Proteins in blue-native gel band 3 of Arabidopsis wild-type leaf thylakoids (1 to 191 of 382)

Wild-type Col-0 Arabidopsis leaf thylakoids were solubilized with a mild detergent and their complexes separated by blue-native gel electrophoresis. This band was excised and analysed by mass spectrometry to map which thylakoid complexes migrate together, in a study of the K+/H+ antiporter KEA3.

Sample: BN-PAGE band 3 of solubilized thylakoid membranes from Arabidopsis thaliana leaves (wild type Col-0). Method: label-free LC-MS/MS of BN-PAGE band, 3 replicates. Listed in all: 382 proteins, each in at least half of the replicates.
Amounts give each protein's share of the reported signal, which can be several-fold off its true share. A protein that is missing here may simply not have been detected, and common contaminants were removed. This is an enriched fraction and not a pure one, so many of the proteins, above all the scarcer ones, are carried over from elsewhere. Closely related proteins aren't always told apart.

rank,gene,description,abundance (%),seen in,usual location
1,atpA,"ATP synthase subunit alpha, chloroplastic",28,3/3,plastid and chloroplast
2,atpB,"ATP synthase subunit beta, chloroplastic",22,3/3,plastid and chloroplast
3,ATPC1,"ATP synthase gamma chain 1, chloroplastic",12,3/3,plastid and chloroplast
4,psbD,Photosystem II D2 protein,3.4,3/3,plastid and chloroplast
5,PSAL,"Photosystem I reaction center subunit XI, chloroplastic",2.8,3/3,plastid and chloroplast
6,psbF,Cytochrome b559 subunit beta,2.4,3/3,plastid and chloroplast
7,petC,"Cytochrome b6-f complex iron-sulfur subunit, chloroplastic",2.2,3/3,plastid and chloroplast
8,psaA,Photosystem I P700 chlorophyll a apoprotein A1,1.9,3/3,plastid and chloroplast
9,psbE,Cytochrome b559 subunit alpha,1.9,3/3,plastid and chloroplast
10,LHCB4.1,"Chlorophyll a-b binding protein CP29.1, chloroplastic",1.9,3/3,plastid and chloroplast
11,petA,Cytochrome f,1.6,3/3,plastid and chloroplast
12,petB,Cytochrome b6,1.5,3/3,plastid and chloroplast
13,PSBO1,"Oxygen-evolving enhancer protein 1-1, chloroplastic",1.2,3/3,plastid and chloroplast
14,atpE,"ATP synthase epsilon chain, chloroplastic",0.9,3/3,plastid and chloroplast
15,AT1G15820.1,light harvesting complex photosystem II subunit 6,0.9,3/3,
16,PSAH1,"Photosystem I reaction center subunit VI-1, chloroplastic",0.88,3/3,plastid and chloroplast
17,petD,Cytochrome b6-f complex subunit 4,0.76,3/3,plastid and chloroplast
18,LFNR1,"Ferredoxin--NADP reductase, leaf isozyme 1, chloroplastic",0.66,3/3,plastid and chloroplast
19,LHCB4.2,"Chlorophyll a-b binding protein CP29.2, chloroplastic",0.63,3/3,plastid and chloroplast
20,LHCB5,"Chlorophyll a-b binding protein CP26, chloroplastic",0.57,3/3,plastid and chloroplast
21,FTSH2,"ATP-dependent zinc metalloprotease FTSH 2, chloroplastic",0.49,3/3,plastid and chloroplast
22,psaD1/PSAD2,"Photosystem I reaction center subunit II-1, chloroplastic",0.46,3/3,plastid and chloroplast
23,psaB,Photosystem I P700 chlorophyll a apoprotein A2,0.44,3/3,plastid and chloroplast
24,PTAC16,"Protein PLASTID TRANSCRIPTIONALLY ACTIVE 16, chloroplastic",0.36,3/3,plastid and chloroplast
25,psbC,Photosystem II CP43 reaction center protein,0.36,3/3,plastid and chloroplast
26,CAS,"Calcium sensing receptor, chloroplastic",0.3,3/3,plastid and chloroplast
27,FTSH1,"ATP-dependent zinc metalloprotease FTSH 1, chloroplastic",0.27,3/3,plastid and chloroplast
28,LHCA1,"Chlorophyll a-b binding protein 6, chloroplastic",0.26,3/3,plastid and chloroplast
29,PSAF,"Photosystem I reaction center subunit III, chloroplastic",0.25,3/3,plastid and chloroplast
30,PSBO2,"Oxygen-evolving enhancer protein 1-2, chloroplastic",0.24,3/3,plastid and chloroplast
31,TIC62,"Protein TIC 62, chloroplastic",0.23,3/3,plastid and chloroplast
32,PSBS,"Photosystem II 22 kDa protein, chloroplastic",0.22,3/3,plastid and chloroplast
33,At4g32260,PIGMENT DEFECTIVE 334,0.21,3/3,
34,LHCB2.4,"Chlorophyll a-b binding protein 2.4, chloroplastic",0.2,3/3,plastid and chloroplast
35,ATPD,"ATP synthase subunit delta, chloroplastic",0.2,3/3,plastid and chloroplast
36,LHCA3,"Photosystem I chlorophyll a/b-binding protein 3-1, chloroplastic",0.19,3/3,plastid and chloroplast
37,LOX2,"Lipoxygenase 2, chloroplastic",0.19,3/3,plastid and chloroplast
38,HCF244,"Protein HIGH CHLOROPHYLL FLUORESCENCE PHENOTYPE 244, chloroplastic",0.19,3/3,plastid and chloroplast
39,FTSH5,"ATP-dependent zinc metalloprotease FTSH 5, chloroplastic",0.17,3/3,plastid and chloroplast
40,TL29,"Thylakoid lumenal 29 kDa protein, chloroplastic",0.17,3/3,plastid and chloroplast
41,psbB,Photosystem II CP47 reaction center protein,0.17,3/3,plastid and chloroplast
42,STR4,"Rhodanese-like domain-containing protein 4, chloroplastic",0.15,3/3,plastid and chloroplast
43,MFP1,MAR-binding filament-like protein 1,0.13,3/3,plastid and chloroplast
44,CYP74A,"Allene oxide synthase, chloroplastic",0.13,3/3,plastid and chloroplast
45,At2g42975,(thale cress) hypothetical protein,0.13,3/3,
46,CURT1A,"Protein CURVATURE THYLAKOID 1A, chloroplastic",0.12,3/3,plastid and chloroplast
47,CURT1B,"Protein CURVATURE THYLAKOID 1B, chloroplastic",0.12,3/3,plastid and chloroplast
48,CHLP,"Geranylgeranyl diphosphate reductase, chloroplastic",0.1,3/3,plastid and chloroplast
49,atpF,"ATP synthase subunit b, chloroplastic",0.1,3/3,plastid and chloroplast
50,AT5G17170.1,enhancer of sos3-1,0.1,3/3,
51,At3g59780,Rhodanese/Cell cycle control phosphatase superfamily protein,0.096,3/3,
52,LFNR2,"Ferredoxin--NADP reductase, leaf isozyme 2, chloroplastic",0.087,3/3,plastid and chloroplast
53,TSN1,Ribonuclease TUDOR 1,0.084,3/3,cytoplasm and cytoplasmic granule
54,rpl2-A,Large ribosomal subunit protein uL2cz/uL2cy,0.074,3/3,plastid and chloroplast
55,At4g12830,AT4g12830/T20K18_180,0.074,3/3,
56,PSAE1,"Photosystem I reaction center subunit IV A, chloroplastic",0.073,3/3,plastid and chloroplast
57,CHLG,"Chlorophyll synthase, chloroplastic",0.073,3/3,plastid and chloroplast
58,SPPA,"Serine protease SPPA, chloroplastic",0.073,3/3,plastid and chloroplast
59,AT5G38660,ACCLIMATION OF PHOTOSYNTHESIS TO ENVIRONMENT,0.073,3/3,
60,FKBP16-4,"Peptidyl-prolyl cis-trans isomerase FKBP16-4, chloroplastic",0.071,3/3,plastid and chloroplast
61,At1g52510,(thale cress) hypothetical protein,0.059,3/3,
62,atpI,"ATP synthase subunit a, chloroplastic",0.058,3/3,plastid and chloroplast
63,PSAG,"Photosystem I reaction center subunit V, chloroplastic",0.056,3/3,plastid and chloroplast
64,At1g54780,"UPF0603 protein At1g54780, chloroplastic",0.055,3/3,plastid and chloroplast
65,CRD1,"Magnesium-protoporphyrin IX monomethyl ester [oxidative] cyclase, chloroplastic",0.055,3/3,plastid and chloroplast
66,At5g23520,Smr domain-containing protein,0.055,3/3,
67,At5g27560,"DUF1995 domain protein, putative (DUF1995)",0.053,3/3,
68,PGRL1A,"PGR5-like protein 1A, chloroplastic",0.052,3/3,plastid and chloroplast
69,ABCC2,"ABC transporter D family member 2, chloroplastic",0.05,3/3,membrane and plastid
70,rpl20,Large ribosomal subunit protein bL20c,0.049,3/3,plastid and chloroplast
71,PSBP1,"Oxygen-evolving enhancer protein 2-1, chloroplastic",0.047,3/3,plastid and chloroplast
72,AT2G34420.1,"PHOTOSYSTEM II LIGHT HARVESTING COMPLEX GENE 1.5,photosystem II light harvesting complex gene B1B2",0.046,3/3,
73,At3g47070,Uncharacterized protein At3g47070,0.045,3/3,
74,ycf4,Photosystem I assembly protein Ycf4,0.045,3/3,plastid and chloroplast
75,PSBQ1,"Oxygen-evolving enhancer protein 3-1, chloroplastic",0.043,3/3,plastid and chloroplast
76,AT1G29920.1,"LIGHT HARVESTING CHLOROPHYLL A/B-BINDING PROTEIN 1.1,chlorophyll A/B-binding protein 2",0.043,3/3,
77,MRL1,"Pentatricopeptide repeat-containing protein MRL1, chloroplastic",0.041,3/3,plastid and chloroplast
78,At2g21960,Expressed protein,0.039,3/3,
79,NADP-ME2/NADP-ME3,NADP-dependent malic enzyme 2,0.038,3/3,cytoplasm
80,LHCA4,"Chlorophyll a-b binding protein 4, chloroplastic",0.038,3/3,plastid and chloroplast
81,LIL3.1,"Light-harvesting complex-like protein 3 isotype 1, chloroplastic",0.037,3/3,plastid and chloroplast
82,psaC,Photosystem I iron-sulfur center,0.034,3/3,plastid and chloroplast
83,LHCB4.3,"Chlorophyll a-b binding protein CP29.3, chloroplastic",0.034,3/3,plastid and chloroplast
84,FTSH8,"ATP-dependent zinc metalloprotease FTSH 8, chloroplastic",0.034,3/3,plastid and chloroplast
85,At3g61870,Plant/protein,0.032,3/3,
86,TATC,"Sec-independent protein translocase protein TATC, chloroplastic",0.032,3/3,plastid and chloroplast
87,GET3B/GET3C,ATPase GET3B,0.031,3/3,plastid and chloroplast
88,PPOX1,"Protoporphyrinogen oxidase 1, chloroplastic",0.031,3/3,plastid and chloroplast
89,SCPL35,Serine carboxypeptidase-like 35,0.03,3/3,secreted
90,AT5G08050.1,,0.029,3/3,
91,At1g71500,PhotoSystem B protein 33,0.029,3/3,
92,ndhS,"NAD(P)H-quinone oxidoreductase subunit S, chloroplastic",0.029,3/3,plastid and chloroplast
93,SCY1,"Preprotein translocase subunit SCY1, chloroplastic",0.029,3/3,plastid and chloroplast
94,ALDH3I1,"Aldehyde dehydrogenase family 3 member I1, chloroplastic",0.028,3/3,plastid and chloroplast
95,AOC2,"Allene oxide cyclase 2, chloroplastic",0.028,3/3,plastid and chloroplast
96,RPL21,Large ribosomal subunit protein bL21c,0.027,3/3,plastid and chloroplast
97,CYP26-2,"Peptidyl-prolyl cis-trans isomerase CYP26-2, chloroplastic",0.026,3/3,plastid and chloroplast
98,At1g54500,At1g54500/F20D21_31,0.026,3/3,
99,PAP4,"Probable plastid-lipid-associated protein 4, chloroplastic",0.026,3/3,plastid and chloroplast
100,STN8,"Serine/threonine-protein kinase STN8, chloroplastic",0.025,3/3,plastid and chloroplast
101,APXT,"L-ascorbate peroxidase T, chloroplastic",0.024,3/3,plastid and chloroplast
102,ABC1K1,"Protein ACTIVITY OF BC1 COMPLEX KINASE 1, chloroplastic",0.024,3/3,plastid and chloroplast
103,STN7,"Serine/threonine-protein kinase STN7, chloroplastic",0.024,3/3,plastid and chloroplast
104,VHA-a3,V-type proton ATPase subunit a3,0.023,3/3,vacuole
105,CCB1,"Protein COFACTOR ASSEMBLY OF COMPLEX C SUBUNIT B CCB1, chloroplastic",0.022,3/3,plastid and chloroplast
106,STR11,"Rhodanese-like domain-containing protein 11, chloroplastic",0.022,3/3,plastid and chloroplast
107,ATPC,"ATP synthase subunit gamma, mitochondrial",0.022,3/3,mitochondrion
108,rpl16,Large ribosomal subunit protein uL16c,0.022,3/3,plastid and chloroplast
109,VTE3,"2-methyl-6-phytyl-1,4-hydroquinone methyltransferase, chloroplastic",0.022,3/3,plastid and chloroplast
110,CHL,Chloroplastic lipocalin,0.022,3/3,plastid and chloroplast
111,ABC1K3,"Protein ACTIVITY OF BC1 COMPLEX KINASE 3, chloroplastic",0.02,3/3,plastid and chloroplast
112,SOQ1,"Protein SUPPRESSOR OF QUENCHING 1, chloroplastic",0.02,3/3,plastid and chloroplast
113,PAP8,"Probable plastid-lipid-associated protein 8, chloroplastic",0.019,3/3,plastid and chloroplast
114,CHLM,"Magnesium protoporphyrin IX methyltransferase, chloroplastic",0.019,3/3,plastid and chloroplast
115,At1g44920,T12C22.21 protein,0.019,3/3,
116,PORC,"Protochlorophyllide reductase C, chloroplastic",0.019,3/3,plastid and chloroplast
117,At4g27700,"Rhodanese-like domain-containing protein 14, chloroplastic",0.018,2/3,plastid and chloroplast
118,AAC1,"ADP,ATP carrier protein 1, mitochondrial",0.018,3/3,mitochondrion
119,PAO,"Pheophorbide a oxygenase, chloroplastic",0.018,3/3,plastid and chloroplast
120,CYP37,"Peptidyl-prolyl cis-trans isomerase CYP37, chloroplastic",0.018,3/3,plastid and chloroplast
121,FLU,"Protein FLUORESCENT IN BLUE LIGHT, chloroplastic",0.018,3/3,plastid and chloroplast
122,FZL,"Probable transmembrane GTPase FZO-like, chloroplastic",0.017,3/3,plastid and chloroplast
123,PSBQ2,"Oxygen-evolving enhancer protein 3-2, chloroplastic",0.017,3/3,plastid and chloroplast
124,RCA,"Ribulose bisphosphate carboxylase/oxygenase activase, chloroplastic",0.017,3/3,plastid and chloroplast
125,At4g05540,P-loop containing nucleoside triphosphate hydrolases superfamily protein,0.017,3/3,
126,AT4G39960.2,DNA J protein A5,0.016,3/3,
127,AT5G03880.1,,0.016,3/3,
128,RH3,"DEAD-box ATP-dependent RNA helicase 3, chloroplastic",0.016,3/3,plastid and chloroplast
129,SECA1,"Protein translocase subunit SECA1, chloroplastic",0.015,3/3,plastid and chloroplast
130,PORB,"Protochlorophyllide reductase B, chloroplastic",0.015,3/3,plastid and chloroplast
131,LPA1,"Protein LOW PSII ACCUMULATION 1, chloroplastic",0.015,3/3,plastid and chloroplast
132,At1g18060,Uncharacterized protein,0.015,3/3,
133,At4g33500,Probable protein phosphatase 2C 62,0.015,3/3,
134,At5g47190,Large ribosomal subunit protein bL19cy,0.014,3/3,plastid and chloroplast
135,rps3,Small ribosomal subunit protein uS3c,0.014,3/3,plastid and chloroplast
136,AT1G80030,DNA J protein A7,0.014,3/3,
137,EGY2,"Probable zinc metalloprotease EGY2, chloroplastic",0.014,3/3,plastid and chloroplast
138,rps8,Small ribosomal subunit protein uS8c,0.014,3/3,plastid and chloroplast
139,RPS17,Small ribosomal subunit protein uS17c,0.014,3/3,plastid and chloroplast
140,PHS2,"Alpha-glucan phosphorylase 2, cytosolic",0.014,3/3,cytoplasm
141,KEA3,"K(+) efflux antiporter 3, chloroplastic",0.014,3/3,plastid and chloroplast
142,RPL9,Large ribosomal subunit protein bL9c,0.013,3/3,plastid and chloroplast
143,RPS16-1,Small ribosomal subunit protein bS16cy,0.013,3/3,plastid and chloroplast
144,rps11,Small ribosomal subunit protein uS11c,0.013,3/3,plastid and chloroplast
145,At2g21530,At2g21530,0.013,3/3,
146,At2g35410,Putative chloroplast RNA binding protein,0.013,3/3,
147,RER6,"Protein RETICULATA-RELATED 6, chloroplastic",0.013,3/3,plastid and chloroplast
148,MET1,"Protein MET1, chloroplastic",0.013,3/3,plastid and chloroplast
149,CGLD27,"Protein CONSERVED IN THE GREEN LINEAGE AND DIATOMS 27, chloroplastic",0.013,2/3,membrane and plastid
150,At5g48790,LOW PSII ACCUMULATION protein (DUF1995),0.012,3/3,
151,At5g03900,"Uncharacterized protein At5g03900, chloroplastic",0.012,3/3,plastid and chloroplast
152,PYG7,"Tetratricopeptide repeat domain-containing protein PYG7, chloroplastic",0.012,3/3,plastid and chloroplast
153,FLAP1,"FLUCTUATING-LIGHT-ACCLIMATION protein 1, chloroplastic",0.012,3/3,plastid and chloroplast
154,At3g53470,"2,3-bisphosphoglycerate-independent phosphoglycerate mutase",0.012,3/3,
155,RPL11,Large ribosomal subunit protein uL11c,0.012,3/3,plastid and chloroplast
156,PETs,"Polyprotein of EF-Ts, chloroplastic",0.012,3/3,plastid and chloroplast
157,AT5G22340.1,,0.012,3/3,
158,psbH,Photosystem II reaction center protein H,0.012,3/3,plastid and chloroplast
159,At2g26340,Expressed protein,0.012,3/3,
160,GYRA,"DNA gyrase subunit A, chloroplastic/mitochondrial",0.011,3/3,plastid and chloroplast
161,At3g12345,(thale cress) hypothetical protein,0.011,2/3,
162,LIL3.2,"Light-harvesting complex-like protein 3 isotype 2, chloroplastic",0.011,3/3,plastid and chloroplast
163,At1g71810,"Uncharacterized aarF domain-containing protein kinase At1g71810, chloroplastic",0.011,3/3,plastid and chloroplast
164,OHP2,"Light-harvesting complex-like protein OHP2, chloroplastic",0.011,3/3,plastid and chloroplast
165,PSB27-1,"Photosystem II repair protein PSB27-H1, chloroplastic",0.011,2/3,plastid and chloroplast
166,VHA-d2,V-type proton ATPase subunit d2,0.011,3/3,vacuole
167,CAO,"Chlorophyllide a oxygenase, chloroplastic",0.011,3/3,plastid and chloroplast
168,CLPC1,"Chaperone protein ClpC1, chloroplastic",0.011,3/3,plastid and chloroplast
169,STR9,"Rhodanese-like domain-containing protein 9, chloroplastic",0.011,3/3,plastid and chloroplast
170,AT5G37360.1,,0.01,3/3,
171,FBA2,"Fructose-bisphosphate aldolase 2, chloroplastic",0.01,3/3,plastid and chloroplast
172,DEGP1,"Protease Do-like 1, chloroplastic",0.01,3/3,plastid and chloroplast
173,AT5G20140,haem-binding protein 5,0.01,3/3,
174,rpl14,Large ribosomal subunit protein uL14c,0.0098,3/3,plastid and chloroplast
175,TATB,"Sec-independent protein translocase protein TATB, chloroplastic",0.0097,3/3,plastid and chloroplast
176,At5g67050,Alpha/beta-Hydrolases superfamily protein,0.0097,3/3,
177,PAP6,"Plastid-lipid-associated protein 6, chloroplastic",0.0093,3/3,plastid and chloroplast
178,At5g11840,"YCF36, putative (DUF1230)",0.009,3/3,
179,PAA2,"Copper-transporting ATPase PAA2, chloroplastic",0.0089,3/3,plastid and chloroplast
180,Z-ISO,"15-cis-zeta-carotene isomerase, chloroplastic",0.0087,3/3,plastid and chloroplast
181,rbcL,Ribulose bisphosphate carboxylase large chain,0.0087,3/3,plastid and chloroplast
182,HEMA1,"Glutamyl-tRNA reductase 1, chloroplastic",0.0085,3/3,plastid and chloroplast
183,RPL13,Large ribosomal subunit protein uL13c,0.0084,3/3,plastid and chloroplast
184,HCF173,"Protein HIGH CHLOROPHYLL FLUORESCENCE PHENOTYPE 173, chloroplastic",0.0082,3/3,plastid and chloroplast
185,DIT1,"Dicarboxylate transporter 1, chloroplastic",0.0082,3/3,plastid and chloroplast
186,PSAN,"Photosystem I reaction center subunit N, chloroplastic",0.0082,3/3,plastid and chloroplast
187,At2g34460,"Uncharacterized protein At2g34460, chloroplastic",0.0081,3/3,plastid and chloroplast
188,TIC55,"Protein TIC 55, chloroplastic",0.008,3/3,plastid and chloroplast
189,ZEP,"Zeaxanthin epoxidase, chloroplastic",0.008,3/3,plastid and chloroplast
190,GAPA1,"Glyceraldehyde-3-phosphate dehydrogenase GAPA1, chloroplastic",0.0079,3/3,plastid and chloroplast
191,Y3IP1,"Ycf3-interacting protein 1, chloroplastic",0.0079,3/3,plastid and chloroplast

The alpha, beta and gamma subunits of chloroplast ATP synthase dominate the band, with photosystem II D2, cytochrome b6f and photosystem I subunits such as PSAL and PsaA also prominent. Values are each protein's share of the band's total signal, not absolute amounts. The mixture reflects the several complexes that migrate at similar size in a native gel.